== yvqK (Corrinoid adenosyltransferase), Bacillus subtilis ==

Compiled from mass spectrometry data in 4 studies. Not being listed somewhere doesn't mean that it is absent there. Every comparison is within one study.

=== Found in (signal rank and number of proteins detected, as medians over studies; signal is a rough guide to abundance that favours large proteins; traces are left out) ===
• cultured cells — rank 700 of 1700 (3 studies, 680 to 710)

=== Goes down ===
• pellicle biofilm of Bacillus subtilis NCIB 3610; 20 h vs 8 h of biofilm growth: 2.2× (n=3)
• pellicle biofilm of Bacillus subtilis NCIB 3610; 32 h vs 8 h of biofilm growth: 2.5× (n=3)